== Hex3Cer 32:1;O2 ==

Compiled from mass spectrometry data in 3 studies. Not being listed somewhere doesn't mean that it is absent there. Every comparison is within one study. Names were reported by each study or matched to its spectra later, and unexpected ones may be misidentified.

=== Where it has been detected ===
aortic valve (Homo sapiens)	1 study
MIA PaCa-2 cells (Homo sapiens)	1 study
RCC4 cells (Homo sapiens)	1 study

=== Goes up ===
tricuspid aortic valve tissue from female patients with fibro-calcific aortic valve disease; fibrotic vs mildly diseased section: 7× (n=6)
tricuspid aortic valve tissue from female patients with fibro-calcific aortic valve disease; calcific vs mildly diseased section: 11× (n=6)
tricuspid aortic valve tissue from male patients with fibro-calcific aortic valve disease; calcific vs mildly diseased section: 3.2× (n=8)
bicuspid aortic valve tissue from female patients with fibro-calcific aortic valve disease; calcific vs mildly diseased section: 5.1× (n=4)
bicuspid aortic valve tissue from male patients with fibro-calcific aortic valve disease; calcific vs mildly diseased section: 3.3× (n=4)